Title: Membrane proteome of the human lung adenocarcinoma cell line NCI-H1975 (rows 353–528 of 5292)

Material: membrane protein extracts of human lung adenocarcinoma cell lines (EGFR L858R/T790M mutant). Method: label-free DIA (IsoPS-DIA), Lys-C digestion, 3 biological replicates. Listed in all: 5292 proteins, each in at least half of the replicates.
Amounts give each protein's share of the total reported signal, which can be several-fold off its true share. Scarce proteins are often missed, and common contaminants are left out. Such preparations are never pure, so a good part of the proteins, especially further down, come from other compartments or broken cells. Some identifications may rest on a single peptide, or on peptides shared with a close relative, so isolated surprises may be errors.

{"gene": "GNL3", "protein": "Guanine nucleotide-binding protein-like 3", "share (%)": 0.039, "usual_location": "nucleus and nucleolus"}
{"gene": "ARL1", "protein": "ADP-ribosylation factor-like protein 1", "share (%)": 0.039, "usual_location": "Golgi and membrane"}
{"gene": "SLC25A10", "protein": "Mitochondrial dicarboxylate carrier", "share (%)": 0.039, "usual_location": "mitochondrion"}
{"gene": "RGS20", "protein": "Regulator of G-protein signaling 20", "share (%)": 0.039, "usual_location": "membrane and nucleus"}
{"gene": "TOMM70", "protein": "Mitochondrial import receptor subunit TOM70", "share (%)": 0.039, "usual_location": "mitochondrion"}
{"gene": "MACROH2A1", "protein": "Core histone macro-H2A.1", "share (%)": 0.039, "usual_location": "nucleus and chromosome"}
{"gene": "STX3", "protein": "Syntaxin-3", "share (%)": 0.039, "usual_location": "apical cell membrane and nucleus"}
{"gene": "SACM1L", "protein": "Phosphatidylinositol-3-phosphatase SAC1", "share (%)": 0.039, "usual_location": "endoplasmic reticulum and Golgi"}
{"gene": "RPL28", "protein": "Large ribosomal subunit protein eL28", "share (%)": 0.039, "usual_location": "cytoplasm"}
{"gene": "REEP5", "protein": "Receptor expression-enhancing protein 5", "share (%)": 0.039, "usual_location": "endoplasmic reticulum and sarcoplasmic reticulum membrane"}
{"gene": "PHB1", "protein": "Prohibitin 1", "share (%)": 0.039, "usual_location": "mitochondrion and nucleus"}
{"gene": "NAT10", "protein": "RNA cytidine acetyltransferase", "share (%)": 0.039, "usual_location": "nucleus and nucleolus"}
{"gene": "DARS2", "protein": "Aspartate--tRNA ligase, mitochondrial", "share (%)": 0.039, "usual_location": "mitochondrion"}
{"gene": "KPNB1", "protein": "Importin subunit beta-1", "share (%)": 0.038, "usual_location": "cytoplasm and nucleus"}
{"gene": "CCT2", "protein": "T-complex protein 1 subunit beta", "share (%)": 0.038, "usual_location": "cytoplasm"}
{"gene": "KRT19", "protein": "Keratin, type I cytoskeletal 19", "share (%)": 0.038, "usual_location": ""}
{"gene": "DLAT", "protein": "Dihydrolipoyllysine-residue acetyltransferase component of pyruvate dehydrogenase complex, mitochondrial", "share (%)": 0.038, "usual_location": "mitochondrion"}
{"gene": "TSPAN13/TSPAN31", "protein": "Tetraspanin-13", "share (%)": 0.038, "usual_location": "membrane"}
{"gene": "HADHA", "protein": "Trifunctional enzyme subunit alpha, mitochondrial", "share (%)": 0.037, "usual_location": "mitochondrion"}
{"gene": "PPIB", "protein": "Peptidyl-prolyl cis-trans isomerase B", "share (%)": 0.037, "usual_location": "virion and endoplasmic reticulum"}
{"gene": "BZW2", "protein": "eIF5-mimic protein 1", "share (%)": 0.037, "usual_location": "cytoplasm"}
{"gene": "RPL17", "protein": "Large ribosomal subunit protein uL22", "share (%)": 0.037, "usual_location": "cytoplasm"}
{"gene": "LMNB1", "protein": "Lamin-B1", "share (%)": 0.037, "usual_location": "nucleus"}
{"gene": "U2AF1", "protein": "Splicing factor U2AF 35 kDa subunit", "share (%)": 0.037, "usual_location": "nucleus"}
{"gene": "DSP", "protein": "Desmoplakin", "share (%)": 0.037, "usual_location": "cell junction and desmosome"}
{"gene": "MLEC", "protein": "Malectin", "share (%)": 0.037, "usual_location": "endoplasmic reticulum"}
{"gene": "FBL", "protein": "rRNA 2'-O-methyltransferase fibrillarin", "share (%)": 0.037, "usual_location": "nucleus and nucleolus"}
{"gene": "FEN1", "protein": "Flap endonuclease 1", "share (%)": 0.037, "usual_location": "nucleus and nucleolus"}
{"gene": "RHOA", "protein": "Transforming protein RhoA", "share (%)": 0.037, "usual_location": "cell membrane and cytoplasm"}
{"gene": "INF2", "protein": "Inverted formin-2", "share (%)": 0.036, "usual_location": "cytoplasm and perinuclear region"}
{"gene": "GNB3", "protein": "Guanine nucleotide-binding protein G(I)/G(S)/G(T) subunit beta-3", "share (%)": 0.036, "usual_location": ""}
{"gene": "ATP5F1C", "protein": "ATP synthase F(1) complex subunit gamma, mitochondrial", "share (%)": 0.036, "usual_location": "mitochondrion"}
{"gene": "TSPO", "protein": "Translocator protein", "share (%)": 0.036, "usual_location": "mitochondrion"}
{"gene": "TMX3", "protein": "Protein disulfide-isomerase TMX3", "share (%)": 0.036, "usual_location": "endoplasmic reticulum"}
{"gene": "TMEM43", "protein": "Transmembrane protein 43", "share (%)": 0.036, "usual_location": "endoplasmic reticulum and nucleus"}
{"gene": "ITGB5", "protein": "Integrin beta-5", "share (%)": 0.036, "usual_location": "cell membrane"}
{"gene": "RPL5", "protein": "Large ribosomal subunit protein uL18", "share (%)": 0.036, "usual_location": "cytoplasm and nucleus"}
{"gene": "XRCC6", "protein": "X-ray repair cross-complementing protein 6", "share (%)": 0.036, "usual_location": "nucleus and chromosome"}
{"gene": "ESYT1", "protein": "Extended synaptotagmin-1", "share (%)": 0.036, "usual_location": "endoplasmic reticulum and cell membrane"}
{"gene": "SCARB2", "protein": "Lysosome membrane protein 2", "share (%)": 0.036, "usual_location": "lysosome"}
{"gene": "PSAP", "protein": "Prosaposin", "share (%)": 0.036, "usual_location": "lysosome and secreted"}
{"gene": "TMED10", "protein": "Transmembrane emp24 domain-containing protein 10", "share (%)": 0.036, "usual_location": "endoplasmic reticulum and Golgi"}
{"gene": "RPL15", "protein": "Large ribosomal subunit protein eL15", "share (%)": 0.036, "usual_location": "cytoplasm"}
{"gene": "SAR1A", "protein": "Small COPII coat GTPase SAR1A", "share (%)": 0.036, "usual_location": "endoplasmic reticulum and Golgi"}
{"gene": "MTHFD1", "protein": "C-1-tetrahydrofolate synthase, cytoplasmic", "share (%)": 0.036, "usual_location": "cytoplasm"}
{"gene": "SUPT16H", "protein": "FACT complex subunit SPT16", "share (%)": 0.036, "usual_location": "nucleus and chromosome"}
{"gene": "CCT8", "protein": "T-complex protein 1 subunit theta", "share (%)": 0.035, "usual_location": "cytoplasm and cytoskeleton"}
{"gene": "RPL10A", "protein": "Large ribosomal subunit protein uL1", "share (%)": 0.035, "usual_location": "cytoplasm"}
{"gene": "RPS14", "protein": "Small ribosomal subunit protein uS11", "share (%)": 0.035, "usual_location": "cytoplasm and nucleus"}
{"gene": "DLST", "protein": "Dihydrolipoyllysine-residue succinyltransferase component of 2-oxoglutarate dehydrogenase complex, mitochondrial", "share (%)": 0.035, "usual_location": "mitochondrion and nucleus"}
{"gene": "RACK1", "protein": "Small ribosomal subunit protein RACK1", "share (%)": 0.034, "usual_location": "cell membrane and cytoplasm"}
{"gene": "PRPF19", "protein": "Pre-mRNA-processing factor 19", "share (%)": 0.034, "usual_location": "nucleus and nucleoplasm"}
{"gene": "OCLN", "protein": "Occludin", "share (%)": 0.034, "usual_location": "cell membrane and cell junction"}
{"gene": "PRPF40A", "protein": "Pre-mRNA-processing factor 40 homolog A", "share (%)": 0.034, "usual_location": "nucleus"}
{"gene": "ATP2B4", "protein": "Plasma membrane calcium-transporting ATPase 4", "share (%)": 0.034, "usual_location": "cell membrane and cell projection"}
{"gene": "RPN2", "protein": "Dolichyl-diphosphooligosaccharide--protein glycosyltransferase subunit 2", "share (%)": 0.034, "usual_location": "endoplasmic reticulum"}
{"gene": "EIF4G1", "protein": "Eukaryotic translation initiation factor 4 gamma 1", "share (%)": 0.034, "usual_location": "cytoplasm and nucleus"}
{"gene": "ICAM1", "protein": "Intercellular adhesion molecule 1", "share (%)": 0.034, "usual_location": "membrane"}
{"gene": "PABPC1", "protein": "Polyadenylate-binding protein 1", "share (%)": 0.034, "usual_location": "cytoplasm and stress granule"}
{"gene": "FASN", "protein": "Fatty acid synthase", "share (%)": 0.034, "usual_location": "cytoplasm and melanosome"}
{"gene": "RRAS2", "protein": "Ras-related protein R-Ras2", "share (%)": 0.034, "usual_location": "cell membrane and Golgi"}
{"gene": "SHMT2", "protein": "Serine hydroxymethyltransferase, mitochondrial", "share (%)": 0.034, "usual_location": "mitochondrion and cytoplasm"}
{"gene": "MARCKS", "protein": "Myristoylated alanine-rich C-kinase substrate", "share (%)": 0.034, "usual_location": "cell membrane and cytoplasm"}
{"gene": "CCT6B", "protein": "T-complex protein 1 subunit zeta-2", "share (%)": 0.034, "usual_location": "cytoplasm"}
{"gene": "ATP2A2", "protein": "Sarcoplasmic/endoplasmic reticulum calcium ATPase 2", "share (%)": 0.034, "usual_location": "endoplasmic reticulum and sarcoplasmic reticulum membrane"}
{"gene": "SFPQ", "protein": "Splicing factor, proline- and glutamine-rich", "share (%)": 0.034, "usual_location": "nucleus and cytoplasm"}
{"gene": "PTPRA", "protein": "Receptor-type tyrosine-protein phosphatase alpha", "share (%)": 0.033, "usual_location": "cell membrane and cell junction"}
{"gene": "DDX17", "protein": "Probable ATP-dependent RNA helicase DDX17", "share (%)": 0.033, "usual_location": "nucleus and nucleolus"}
{"gene": "RPS12", "protein": "Small ribosomal subunit protein eS12", "share (%)": 0.033, "usual_location": "cytoplasm and nucleus"}
{"gene": "CKLF", "protein": "Chemokine-like factor", "share (%)": 0.033, "usual_location": "secreted and membrane"}
{"gene": "TUBB3", "protein": "Tubulin beta-3 chain", "share (%)": 0.033, "usual_location": "cytoplasm and cytoskeleton"}
{"gene": "RPL13", "protein": "Large ribosomal subunit protein eL13", "share (%)": 0.033, "usual_location": "cytoplasm"}
{"gene": "PTPN1", "protein": "Tyrosine-protein phosphatase non-receptor type 1", "share (%)": 0.033, "usual_location": "endoplasmic reticulum"}
{"gene": "LGALS8", "protein": "Galectin-8", "share (%)": 0.033, "usual_location": "cytoplasmic vesicle and cytoplasm"}
{"gene": "ACSL3", "protein": "Fatty acid CoA ligase Acsl3", "share (%)": 0.033, "usual_location": "mitochondrion and peroxisome"}
{"gene": "UBTD1", "protein": "Ubiquitin domain-containing protein 1", "share (%)": 0.033, "usual_location": ""}
{"gene": "GLUD1", "protein": "Glutamate dehydrogenase 1, mitochondrial", "share (%)": 0.032, "usual_location": "mitochondrion and endoplasmic reticulum"}
{"gene": "STOM", "protein": "Stomatin", "share (%)": 0.032, "usual_location": "cell membrane and cytoplasm"}
{"gene": "TECR", "protein": "Very-long-chain enoyl-CoA reductase", "share (%)": 0.032, "usual_location": "endoplasmic reticulum"}
{"gene": "PYGL", "protein": "Glycogen phosphorylase, liver form", "share (%)": 0.032, "usual_location": "cytoplasm and cytosol"}
{"gene": "KARS1", "protein": "Lysine--tRNA ligase", "share (%)": 0.032, "usual_location": "cytoplasm and cytosol"}
{"gene": "ATP13A1", "protein": "Endoplasmic reticulum transmembrane helix translocase", "share (%)": 0.032, "usual_location": "endoplasmic reticulum"}
{"gene": "SNRNP200", "protein": "U5 small nuclear ribonucleoprotein 200 kDa helicase", "share (%)": 0.032, "usual_location": "nucleus"}
{"gene": "SCD", "protein": "Stearoyl-CoA desaturase", "share (%)": 0.032, "usual_location": "endoplasmic reticulum"}
{"gene": "GANAB", "protein": "Neutral alpha-glucosidase AB", "share (%)": 0.032, "usual_location": "endoplasmic reticulum and Golgi"}
{"gene": "SLC23A2", "protein": "Solute carrier family 23 member 2", "share (%)": 0.032, "usual_location": "cell membrane"}
{"gene": "PARP1", "protein": "Poly [ADP-ribose] polymerase 1", "share (%)": 0.031, "usual_location": "chromosome and nucleus"}
{"gene": "RPS13", "protein": "Small ribosomal subunit protein uS15", "share (%)": 0.031, "usual_location": "cytoplasm and nucleus"}
{"gene": "RAB9A", "protein": "Ras-related protein Rab-9A", "share (%)": 0.031, "usual_location": "cell membrane and endoplasmic reticulum"}
{"gene": "BSG", "protein": "Basigin", "share (%)": 0.031, "usual_location": "melanosome and cell membrane"}
{"gene": "EIF3B", "protein": "Eukaryotic translation initiation factor 3 subunit B", "share (%)": 0.031, "usual_location": "cytoplasm and stress granule"}
{"gene": "VAMP7", "protein": "Vesicle-associated membrane protein 7", "share (%)": 0.031, "usual_location": "cytoplasmic vesicle and secretory vesicle membrane"}
{"gene": "RPL32", "protein": "Large ribosomal subunit protein eL32", "share (%)": 0.031, "usual_location": "cytoplasm"}
{"gene": "GYG1", "protein": "Glycogenin-1", "share (%)": 0.03, "usual_location": "cytoplasm and nucleus"}
{"gene": "PI4KA", "protein": "Phosphatidylinositol 4-kinase alpha", "share (%)": 0.03, "usual_location": "cytoplasm and cell membrane"}
{"gene": "TCP1", "protein": "T-complex protein 1 subunit alpha", "share (%)": 0.03, "usual_location": "cytoplasm and cytosol"}
{"gene": "RAB8B", "protein": "Ras-related protein Rab-8B", "share (%)": 0.03, "usual_location": "cell membrane and cytoplasmic vesicle"}
{"gene": "ACTR2", "protein": "Actin-related protein 2", "share (%)": 0.03, "usual_location": "cytoplasm and cytoskeleton"}
{"gene": "PLXNA1", "protein": "Plexin-A1", "share (%)": 0.03, "usual_location": "cell membrane"}
{"gene": "RDH11", "protein": "Retinol dehydrogenase 11", "share (%)": 0.03, "usual_location": "endoplasmic reticulum"}
{"gene": "SOAT1", "protein": "Sterol O-acyltransferase 1", "share (%)": 0.03, "usual_location": "endoplasmic reticulum"}
{"gene": "SLC16A2", "protein": "Monocarboxylate transporter 8", "share (%)": 0.03, "usual_location": "cell membrane and apical cell membrane"}
{"gene": "RBMX", "protein": "RNA-binding motif protein, X chromosome", "share (%)": 0.03, "usual_location": "nucleus"}
{"gene": "EFTUD2", "protein": "116 kDa U5 small nuclear ribonucleoprotein component", "share (%)": 0.03, "usual_location": "nucleus"}
{"gene": "ARMC10", "protein": "Armadillo repeat-containing protein 10", "share (%)": 0.03, "usual_location": "endoplasmic reticulum and mitochondrion"}
{"gene": "SF3B2", "protein": "Splicing factor 3B subunit 2", "share (%)": 0.03, "usual_location": "nucleus"}
{"gene": "TNIP1", "protein": "TNFAIP3-interacting protein 1", "share (%)": 0.029, "usual_location": "cytoplasm and nucleus"}
{"gene": "ADAR", "protein": "Double-stranded RNA-specific adenosine deaminase", "share (%)": 0.029, "usual_location": "cytoplasm and nucleus"}
{"gene": "STXBP3", "protein": "Syntaxin-binding protein 3", "share (%)": 0.029, "usual_location": "cytoplasm and cytosol"}
{"gene": "HP1BP3", "protein": "Heterochromatin protein 1-binding protein 3", "share (%)": 0.029, "usual_location": "nucleus and chromosome"}
{"gene": "STEAP3", "protein": "Metalloreductase STEAP3", "share (%)": 0.029, "usual_location": "endosome membrane"}
{"gene": "DSG2", "protein": "Desmoglein-2", "share (%)": 0.029, "usual_location": "cell membrane and cell junction"}
{"gene": "PDIA6", "protein": "Protein disulfide-isomerase A6", "share (%)": 0.029, "usual_location": "endoplasmic reticulum and cell membrane"}
{"gene": "ATP5PD", "protein": "ATP synthase peripheral stalk subunit d, mitochondrial", "share (%)": 0.029, "usual_location": "mitochondrion"}
{"gene": "CALU", "protein": "Calumenin", "share (%)": 0.029, "usual_location": "endoplasmic reticulum and Golgi"}
{"gene": "EPRS1", "protein": "Bifunctional glutamate/proline--tRNA ligase", "share (%)": 0.029, "usual_location": "cytoplasm and cytosol"}
{"gene": "NAMPT", "protein": "Nicotinamide phosphoribosyltransferase", "share (%)": 0.029, "usual_location": "nucleus and cytoplasm"}
{"gene": "AKR1B1", "protein": "Aldo-keto reductase family 1 member B1", "share (%)": 0.029, "usual_location": "cytoplasm"}
{"gene": "PDCD6IP", "protein": "Programmed cell death 6-interacting protein", "share (%)": 0.029, "usual_location": "cytoplasm and cytosol"}
{"gene": "OAT", "protein": "Ornithine aminotransferase, mitochondrial", "share (%)": 0.029, "usual_location": "mitochondrion"}
{"gene": "CTTN", "protein": "Src substrate cortactin", "share (%)": 0.029, "usual_location": "cytoplasm and cytoskeleton"}
{"gene": "GALNT2", "protein": "Polypeptide N-acetylgalactosaminyltransferase 2", "share (%)": 0.029, "usual_location": "Golgi and secreted"}
{"gene": "CAVIN1", "protein": "Caveolae-associated protein 1", "share (%)": 0.029, "usual_location": "membrane and caveola"}
{"gene": "RPS17", "protein": "Small ribosomal subunit protein eS17", "share (%)": 0.028, "usual_location": "cytoplasm and nucleus"}
{"gene": "TNFAIP2", "protein": "Tumor necrosis factor alpha-induced protein 2", "share (%)": 0.028, "usual_location": ""}
{"gene": "ASPH", "protein": "Aspartyl/asparaginyl beta-hydroxylase", "share (%)": 0.028, "usual_location": "endoplasmic reticulum and sarcoplasmic reticulum membrane"}
{"gene": "HTATIP2", "protein": "Protein HTATIP2", "share (%)": 0.028, "usual_location": "cytoplasm"}
{"gene": "DARS1", "protein": "Aspartate--tRNA ligase, cytoplasmic", "share (%)": 0.028, "usual_location": "cytoplasm and cytosol"}
{"gene": "XPO1", "protein": "Exportin-1", "share (%)": 0.028, "usual_location": "cytoplasm and nucleus"}
{"gene": "MTR", "protein": "Methionine synthase", "share (%)": 0.028, "usual_location": "cytoplasm"}
{"gene": "ERLIN2", "protein": "Erlin-2", "share (%)": 0.028, "usual_location": "endoplasmic reticulum"}
{"gene": "PHB2", "protein": "Prohibitin-2", "share (%)": 0.028, "usual_location": "mitochondrion and cytoplasm"}
{"gene": "SMC2", "protein": "Structural maintenance of chromosomes protein 2", "share (%)": 0.028, "usual_location": "nucleus and cytoplasm"}
{"gene": "EHD4", "protein": "EH domain-containing protein 4", "share (%)": 0.028, "usual_location": "early endosome membrane and recycling endosome membrane"}
{"gene": "SLC25A1", "protein": "Tricarboxylate transport protein, mitochondrial", "share (%)": 0.028, "usual_location": "mitochondrion"}
{"gene": "VPS35", "protein": "Vacuolar protein sorting-associated protein 35", "share (%)": 0.028, "usual_location": "cytoplasm and membrane"}
{"gene": "ERO1A", "protein": "ERO1-like protein alpha", "share (%)": 0.027, "usual_location": "endoplasmic reticulum and Golgi"}
{"gene": "RANGAP1", "protein": "Ran GTPase-activating protein 1", "share (%)": 0.027, "usual_location": "cytoplasm and nucleus"}
{"gene": "VARS1", "protein": "Valine--tRNA ligase", "share (%)": 0.027, "usual_location": ""}
{"gene": "TOMM22", "protein": "Mitochondrial import receptor subunit TOM22 homolog", "share (%)": 0.027, "usual_location": "mitochondrion"}
{"gene": "BZW1", "protein": "eIF5-mimic protein 2", "share (%)": 0.027, "usual_location": ""}
{"gene": "U2AF2", "protein": "Splicing factor U2AF 65 kDa subunit", "share (%)": 0.027, "usual_location": "nucleus"}
{"gene": "HNRNPA3", "protein": "Heterogeneous nuclear ribonucleoprotein A3", "share (%)": 0.027, "usual_location": "nucleus"}
{"gene": "NPTN", "protein": "Neuroplastin", "share (%)": 0.027, "usual_location": "cell membrane and postsynaptic density"}
{"gene": "AKAP12", "protein": "A-kinase anchor protein 12", "share (%)": 0.027, "usual_location": "cytoplasm and cell cortex"}
{"gene": "SMC1A", "protein": "Structural maintenance of chromosomes protein 1A", "share (%)": 0.027, "usual_location": "nucleus and chromosome"}
{"gene": "MOGS", "protein": "Mannosyl-oligosaccharide glucosidase", "share (%)": 0.027, "usual_location": "endoplasmic reticulum"}
{"gene": "ALDH18A1", "protein": "Delta-1-pyrroline-5-carboxylate synthase", "share (%)": 0.027, "usual_location": "mitochondrion"}
{"gene": "SNRNP70", "protein": "U1 small nuclear ribonucleoprotein 70 kDa", "share (%)": 0.027, "usual_location": "nucleus and nucleoplasm"}
{"gene": "MCM5", "protein": "DNA replication licensing factor MCM5", "share (%)": 0.027, "usual_location": "nucleus and chromosome"}
{"gene": "SLC4A7", "protein": "Sodium bicarbonate cotransporter 3", "share (%)": 0.027, "usual_location": "basolateral cell membrane and apical cell membrane"}
{"gene": "DDX39B", "protein": "Spliceosome RNA helicase DDX39B", "share (%)": 0.027, "usual_location": "nucleus and cytoplasm"}
{"gene": "CNNM3", "protein": "Metal transporter CNNM3", "share (%)": 0.026, "usual_location": "cell membrane"}
{"gene": "RARS1", "protein": "Arginine--tRNA ligase, cytoplasmic", "share (%)": 0.026, "usual_location": "cytoplasm and cytosol"}
{"gene": "SYNCRIP", "protein": "Heterogeneous nuclear ribonucleoprotein Q", "share (%)": 0.026, "usual_location": "cytoplasm and microsome"}
{"gene": "JAK1", "protein": "Tyrosine-protein kinase JAK1", "share (%)": 0.026, "usual_location": "endomembrane system"}
{"gene": "PSMA3", "protein": "Proteasome subunit alpha type-3", "share (%)": 0.026, "usual_location": "cytoplasm and nucleus"}
{"gene": "PSMC3", "protein": "26S proteasome regulatory subunit 6A", "share (%)": 0.026, "usual_location": "cytoplasm and nucleus"}
{"gene": "ERH", "protein": "Enhancer of rudimentary homolog", "share (%)": 0.026, "usual_location": "nucleus"}
{"gene": "MAN2A1", "protein": "Alpha-mannosidase 2", "share (%)": 0.025, "usual_location": "Golgi"}
{"gene": "NCLN", "protein": "BOS complex subunit NCLN", "share (%)": 0.025, "usual_location": "endoplasmic reticulum"}
{"gene": "CYC1", "protein": "Cytochrome c1, heme protein, mitochondrial", "share (%)": 0.025, "usual_location": "mitochondrion"}
{"gene": "HACD3", "protein": "Very-long-chain (3R)-3-hydroxyacyl-CoA dehydratase 3", "share (%)": 0.025, "usual_location": "endoplasmic reticulum"}
{"gene": "NOP56", "protein": "Nucleolar protein 56", "share (%)": 0.025, "usual_location": "nucleus and nucleolus"}
{"gene": "KRAS", "protein": "GTPase KRas", "share (%)": 0.025, "usual_location": "cell membrane and endomembrane system"}
{"gene": "RAB35", "protein": "Ras-related protein Rab-35", "share (%)": 0.025, "usual_location": "cell membrane and membrane"}
{"gene": "MYO1E", "protein": "Unconventional myosin-Ie", "share (%)": 0.025, "usual_location": "cytoplasm and cytoskeleton"}
{"gene": "RPS24", "protein": "Small ribosomal subunit protein eS24", "share (%)": 0.025, "usual_location": "cytoplasm and nucleus"}
{"gene": "PTTG1IP", "protein": "Pituitary tumor-transforming gene 1 protein-interacting protein", "share (%)": 0.025, "usual_location": "membrane and cytoplasm"}
{"gene": "TGM2", "protein": "Protein-glutamine gamma-glutamyltransferase 2", "share (%)": 0.025, "usual_location": "cytoplasm and cytosol"}
{"gene": "ATIC", "protein": "Bifunctional purine biosynthesis protein ATIC", "share (%)": 0.025, "usual_location": "cytoplasm and cytosol"}
{"gene": "DPP4", "protein": "Dipeptidyl peptidase 4", "share (%)": 0.025, "usual_location": "secreted and cell membrane"}
{"gene": "SDC1", "protein": "Syndecan-1", "share (%)": 0.025, "usual_location": "membrane and secreted"}
{"gene": "ATP13A3", "protein": "Polyamine-transporting ATPase 13A3", "share (%)": 0.025, "usual_location": "recycling endosome membrane and early endosome membrane"}
{"gene": "CAV2", "protein": "Caveolin-2", "share (%)": 0.025, "usual_location": "nucleus and cytoplasm"}
{"gene": "TLN1", "protein": "Talin-1", "share (%)": 0.025, "usual_location": "cell projection and ruffle membrane"}